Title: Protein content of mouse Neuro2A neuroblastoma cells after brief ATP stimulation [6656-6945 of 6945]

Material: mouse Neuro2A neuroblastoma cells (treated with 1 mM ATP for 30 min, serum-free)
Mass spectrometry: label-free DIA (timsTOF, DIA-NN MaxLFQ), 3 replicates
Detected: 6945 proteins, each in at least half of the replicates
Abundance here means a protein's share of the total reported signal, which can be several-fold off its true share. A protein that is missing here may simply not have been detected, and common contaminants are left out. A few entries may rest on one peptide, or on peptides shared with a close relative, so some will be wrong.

Rank	Gene	Accession	Abundance (ppm)
6656	Derpc	P0CG14	2.1
6657	Lcor	Q6ZPI3	2.1
6658	Fbrs	Q8R089	2.1
6659	Septin3	Q9Z1S5	2.1
6660	Fosl2	P47930	2.1
6661	Cdk8	Q8R3L8	2.1
6662	Fancf	E9Q5Z5	2.1
6663	Eppk1	Q8R0W0	2.1
6664	Bbs2	Q9CWF6	2.1
6665	Alms1	Q8K4E0	2.1
6666	Sptlc1	O35704	2.1
6667	Zfhx2	Q2MHN3	2.1
6668	Rft1	Q8C3B8	2
6669	Dnajb9	Q9QYI6	2
6670	Neil3	Q8K203	2
6671	Znf574	Q8BY46	2
6672	Gba2	Q69ZF3	2
6673	Ulk3	Q3U3Q1	2
6674	Smarca2	Q6DIC0	2
6675	Arhgap12	Q8C0D4	2
6676	Lsp1	P19973	2
6677	Lamtor5	Q9D1L9	2
6678	Dhx34	Q9DBV3	2
6679	Snapc2	Q91XA5	2
6680	Mitd1	Q8VDV8	2
6681	Ndrg1	Q62433	2
6682	Ciao2b	Q9D187	2
6683	Akap7	Akap7	2
6684	Rgs10	Q9CQE5	2
6685	Psen1	P49769	2
6686	Chst11	Q9JME2	2
6687	Cluap1	Q8R3P7	2
6688	Adam19	O35674	2
6689	Zfp60	P16374	2
6690	Aebp1	Q640N1	2
6691	Ndor1	A2AI05	2
6692	Dbh	Q64237	2
6693	Atxn1l	P0C7T6	1.9
6694	Zzz3	Q6KAQ7	1.9
6695	Mllt3	A2AM29	1.9
6696	F2r	P30558	1.9
6697	Nipa2	Q9JJC8	1.9
6698	Rad9a	Q9Z0F6	1.9
6699	Kbtbd4	Q8R179	1.9
6700	Mtmr4	Q91XS1	1.9
6701	Sh3bp2	Q06649	1.9
6702	Ankh	Q9JHZ2	1.9
6703	Ggact	Q923B0	1.9
6704	Nf1	Q04690	1.9
6705	Tle1	Q62440	1.9
6706	Mid2	Q9QUS6	1.9
6707	Zhx2	Q8C0C0	1.9
6708	Cln5	Q3UMW8	1.9
6709	Unc93b1	Q8VCW4	1.9
6710	Rbm4b	Q8VE92	1.9
6711	Rwdd2b	Q99M03	1.8
6712	Mreg	Q6NVG5	1.8
6713	Jag2	Q9QYE5	1.8
6714	Spock2	Q9ER58	1.8
6715	Mpp7	Q8BVD5	1.8
6716	Cyb561	Q60720	1.8
6717	Sacs	Q9JLC8	1.8
6718	Sos2	Q02384	1.8
6719	Tmem123	Q91Z22	1.8
6720	Nudt16	Q6P3D0	1.8
6721	Slc38a3	Q9DCP2	1.8
6722	Mmachc	Q9CZD0	1.8
6723	Dmtn	Q9WV69	1.8
6724	Dgkh	D3YXJ0	1.8
6725	Brms1	Q99N20	1.8
6726	Itgb4	A2A863	1.8
6727	Oasl1	Q8VI94	1.8
6728	Ehd2	Q8BH64	1.8
6729	Phyh	O35386	1.8
6730	Mlxip	Q2VPU4	1.8
6731	Gstt1	Q64471	1.8
6732	Cenpp	Q9CZ92	1.7
6733	Galnt12	Q8BGT9	1.7
6734	Rflnb	Q5SVD0	1.7
6735	Slc4a2	P13808	1.7
6736	Sgcb	P82349	1.7
6737	Mpp1	P70290	1.7
6738	Fastkd1	Q6DI86	1.7
6739	Rassf8	Q8CJ96	1.7
6740	Slc27a1	Q60714	1.7
6741	Cdc42bpg	Q80UW5	1.7
6742	Snrk	Q8VDU5	1.7
6743	Mxra8	Q9DBV4	1.7
6744	Znf250	Q7TNU6	1.7
6745	Insig1	Q8BGI3	1.7
6746	Atrip	Q8BMG1	1.7
6747	Cpeb3	Q7TN99	1.7
6748	Unc13d	B2RUP2	1.7
6749	Gtf3c6	Q9D8P7	1.7
6750	Edem1	Q925U4	1.7
6751	Mycbp	Q9EQS3	1.7
6752	Abcc10	Q8R4P9	1.7
6753	Vax2	Q9WTP9	1.7
6754	Cep162	Q6ZQ06	1.6
6755	Znf318	Q99PP2	1.6
6756	Cmip	Q9D486	1.6
6757	Casp6	O08738	1.6
6758	Rnf11	Q9QYK7	1.6
6759	Dgcr2	P98154	1.6
6760	Gem	P55041	1.6
6761	Kcnab1	P63143	1.6
6762	Accs	A2AIG8	1.6
6763	Tbc1d14	Q8CGA2	1.6
6764	Tmem169	Q8BG50	1.6
6765	Zmiz1	Q6P1E1	1.6
6766	MACIR	MACIR	1.6
6767	Tmcc1	Q69ZZ6	1.6
6768	Haspin	Q9Z0R0	1.6
6769	Cdr2	P97817	1.6
6770	Arntl	Arntl	1.6
6771	Copz2	Q9JHH9	1.6
6772	Tfdp1	Q08639	1.6
6773	Rp2	Q9EPK2	1.6
6774	Gucy1a1	Q9ERL9	1.6
6775	Piga	Q64323	1.6
6776	Swi5	Q8K3D3	1.6
6777	Oxsm	Q9D404	1.6
6778	Sh3rf1	Q69ZI1	1.6
6779	Tecpr1	Q80VP0	1.5
6780	Lysmd1	Q9D0E3	1.5
6781	Bnip3	O55003	1.5
6782	Notch2	O35516	1.5
6783	Fchsd2	Q3USJ8	1.5
6784	Mrtfa	Q8K4J6	1.5
6785	Cadm4	Q8R464	1.5
6786	Snapc1	Q8K0S9	1.5
6787	Lipt2	Q9D009	1.5
6788	Slc11a2	P49282	1.5
6789	Zc3h3	Q8CHP0	1.5
6790	Srf	Q9JM73	1.5
6791	Abhd4	Q8VD66	1.5
6792	Col6a2	Q02788	1.5
6793	Edem2	Q8BJT9	1.5
6794	Syt3	O35681	1.5
6795	Mnt	O08789	1.5
6796	Wrap73	Q9JM98	1.5
6797	Arhgef39	Q66JY6	1.5
6798	Crtc3	Q91X84	1.4
6799	A4galt	Q67BJ4	1.4
6800	Wdsub1	Q9D0I6	1.4
6801	Itga5	P11688	1.4
6802	Depdc7	Q91WS7	1.4
6803	Ppip5k1	A2ARP1	1.4
6804	Poc1a	Q8JZX3	1.4
6805	Snx14	Q8BHY8	1.4
6806	Znf609	Q8BZ47	1.4
6807	Rgp1	Q8BHT7	1.4
6808	Sox4	Q06831	1.4
6809	Zfhx3	Q61329	1.4
6810	Agap2	Q3UHD9	1.4
6811	Fchsd1	Q6PFY1	1.4
6812	Ccm2	Q8K2Y9	1.4
6813	Mib2	Q8R516	1.4
6814	Dgkq	Q6P5E8	1.3
6815	Kdm6b	Q5NCY0	1.3
6816	Dlc1	Q9R0Z9	1.3
6817	Smad5	P97454	1.3
6818	Mex3b	Q69Z36	1.3
6819	Sephs2	P97364	1.3
6820	Chrnb2	Q9ERK7	1.3
6821	Arsg	Q3TYD4	1.3
6822	Traip	Q8VIG6	1.3
6823	Cep95	Q8BVV7	1.3
6824	Ndfip2	Q91ZP6	1.3
6825	Rbks	Q8R1Q9	1.3
6826	Atg16l2	Q6KAU8	1.3
6827	Mamstr	Q0ZCJ7	1.3
6828	Frmd6	Q8C0V9	1.3
6829	Antxr2	Q6DFX2	1.3
6830	Plekha7	Q3UIL6	1.3
6831	Arel1	Q8CHG5	1.3
6832	Prkce	P16054	1.3
6833	Insm1	Q63ZV0	1.2
6834	Tmem9	Q9CR23	1.2
6835	Plekhf2	Q91WB4	1.2
6836	C2cd2l	Q80X80	1.2
6837	Fmc1	Q9CR13	1.2
6838	Hoga1	Q9DCU9	1.2
6839	Snrnp35	Q9D384	1.2
6840	Ints6l	Q8BND4	1.2
6841	Ing1	Q9QXV3	1.2
6842	Bora	Q8BS90	1.2
6843	Gnb3	Q61011	1.2
6844	Skt	A2AQ25	1.2
6845	Cep135	Q6P5D4	1.2
6846	Ss18l1	Q8BW22	1.2
6847	Rc3h2	P0C090	1.2
6848	Slc39a4	Q78IQ7	1.2
6849	Spindoc	Q05AH6	1.2
6850	Nudt22	Q9DD16	1.1
6851	Zkscan3	Q91VW9	1.1
6852	Apc	Q61315	1.1
6853	B3galt1	O54904	1.1
6854	Pcdhga4	Q91XY4	1.1
6855	Inpp5k	Q8C5L6	1.1
6856	Sema4d	O09126	1.1
6857	Extl1	Q9JKV7	1.1
6858	Tm2d1	Q99MB3	1.1
6859	Wdfy2	Q8BUB4	1.1
6860	Recql5	Q8VID5	1.1
6861	Abl1	P00520	1.1
6862	Tnip1	Q9WUU8	1.1
6863	Pyroxd1	Q3TMV7	1.1
6864	Lamb2	Q61292	1.1
6865	Ptprn2	P80560	1.1
6866	Clk2	O35491	1.1
6867	Uqcrh	P99028	1.1
6868	Casp8	O89110	1.1
6869	Ccne2	Q9Z238	1
6870	Zswim9	Q6DI92	1
6871	Ddx58	Ddx58	1
6872	Ttyh2	Q3TH73	1
6873	Dcaf11	Q91VU6	1
6874	Retreg1	Q8VE91	1
6875	Mbd1	Q9Z2E2	1
6876	Pou2f1	P25425	1
6877	Camkv	Q3UHL1	1
6878	Armcx2	Q6A058	1
6879	Pxylp1	Q8BHA9	1
6880	Gstcd	Q5RL51	1
6881	Myd88	P22366	1
6882	Xylt2	Q9EPL0	0.99
6883	Kiaa0753	Q6A000	0.99
6884	Hdac11	Q91WA3	0.99
6885	Tmco3	Q8BH01	0.97
6886	Ankrd26	Q811D2	0.97
6887	Arl5a	Q80ZU0	0.97
6888	Rpgrip1l	Q8CG73	0.95
6889	Ggt5	Q9Z2A9	0.94
6890	Svep1	A2AVA0	0.94
6891	Sgcd	P82347	0.93
6892	Tiam2	Q6ZPF3	0.93
6893	Kmt5a	Q2YDW7	0.93
6894	Zfyve27	Q3TXX3	0.92
6895	Adprm	Q99KS6	0.92
6896	Dlg5	E9Q9R9	0.9
6897	S100a14	Q9D2Q8	0.9
6898	Kdelr3	Q8R1L4	0.9
6899	Zfp11	P10751	0.89
6900	Ccdc14	Q8K2J4	0.89
6901	Galnt11	Q921L8	0.89
6902	Dnajc28	Q8VCE1	0.86
6903	Spns1	Q8R0G7	0.85
6904	Trim71	Q1PSW8	0.83
6905	Flywch2	Q9CQE9	0.82
6906	Ssna1	Q9JJ94	0.82
6907	Ccdc88c	Q6VGS5	0.82
6908	Timm9	Q9WV98	0.8
6909	Phc3	Q8CHP6	0.79
6910	Rgs19	Q9CX84	0.77
6911	Cfap97	Q6ZPR1	0.77
6912	Map3k6	Q9WTR2	0.75
6913	Slc45a4	Q0P5V9	0.74
6914	Ube2q2	Q8K2Z8	0.72
6915	Tnfaip1	O70479	0.71
6916	Prox2	Q8BII1	0.71
6917	Kcmf1	Q80UY2	0.7
6918	Ccdc57	Q6PHN1	0.66
6919	Slc25a35	Q5SWT3	0.64
6920	Neurl2	Q9D0S4	0.62
6921	Tmeff1	Q6PFE7	0.62
6922	Nptx1	Q62443	0.61
6923	Zik1	Q80YP6	0.61
6924	Creb3l2	Q8BH52	0.61
6925	Il6st	Q00560	0.59
6926	F2rl2	O08675	0.57
6927	Esrra	O08580	0.56
6928	Gpd1	P13707	0.54
6929	Szt2	A2A9C3	0.51
6930	Rubcn	Q80U62	0.51
6931	Tbx20	Q9ES03	0.51
6932	Adcy7	P51829	0.51
6933	Nr2c2	P49117	0.48
6934	Wdr20	Q9D5R2	0.48
6935	Zcchc7	B1AX39	0.45
6936	Epg5	Q80TA9	0.45
6937	Prdm15	E9Q8T2	0.45
6938	Rfxap	Q8VCG9	0.42
6939	Ttc38	A3KMP2	0.4
6940	Nfya	P23708	0.36
6941	Inpp5e	Q9JII1	0.3
6942	Tmem147	Q9CQG6	0.29
6943	Klhl8	P59280	0.28
6944	Inip	Q3TXT3	0.18
6945	Kctd13	Q8BGV7	0.14